Title: Pseudomonas aeruginosa Large ribosomal subunit protein uL16 (rplP)

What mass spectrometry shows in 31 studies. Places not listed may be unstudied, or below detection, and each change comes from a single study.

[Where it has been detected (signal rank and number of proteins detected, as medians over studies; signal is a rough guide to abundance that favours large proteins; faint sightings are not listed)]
- cultured cells (Pseudomonas aeruginosa with Pseudomonas phage phiKZ) — no. 39 of 3000 (2 studies, 31 to 47)
- intracellular in epithelial cells (Pseudomonas aeruginosa with Homo sapiens) — no. 48 of 4200 (1 study)
- cultured cells (Pseudomonas aeruginosa with Pseudomonas phage WCHPA-P1) — no. 120 of 3400 (1 study)
- cultured cells — no. 110 of 2400 (23 studies, middle half 52 to 170)

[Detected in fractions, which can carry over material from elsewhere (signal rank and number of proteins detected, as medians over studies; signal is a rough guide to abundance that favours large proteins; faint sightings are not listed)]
- cultured cells, soluble fraction — no. 22 of 2200 (1 study)
- cultured cells, membranes — no. 44 of 2000 (2 studies, 21 to 66)
- cultured cells, extracellular vesicles — no. 46 of 1500 (2 studies, 27 to 64)
- cultured cells, polyphosphate granule-enriched pellet — no. 69 of 720 (1 study)
- cultured cells, culture medium — no. 79 of 440 (1 study)

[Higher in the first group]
- oxaborole-resistant mutant 5 vs wild type — Pseudomonas aeruginosa cultured in LB medium to early stationary phase — 1.7x (n=4)
- oxaborole-resistant mutant 7 vs wild type — Pseudomonas aeruginosa cultured in LB medium to early stationary phase — 1.9x (n=4)
- oxaborole-resistant mutant 10 vs wild type — Pseudomonas aeruginosa cultured in LB medium to early stationary phase — 3.3x (n=4)
- oxaborole-resistant mutant 11 vs wild type — Pseudomonas aeruginosa cultured in LB medium to early stationary phase — 2.9x (n=4)
- nutrient-replete growth vs 48 h nitrogen starvation — Pseudomonas aeruginosa UCBPP-PA14 cells in MOPS minimal medium — 3.3x (n=4)

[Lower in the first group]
- 6 h vs 1 h of growth — Pseudomonas aeruginosa PA14 liquid cultures — 2.6x (n=4)
- 10 h vs 1 h of growth — Pseudomonas aeruginosa PA14 liquid cultures — 5x (n=4)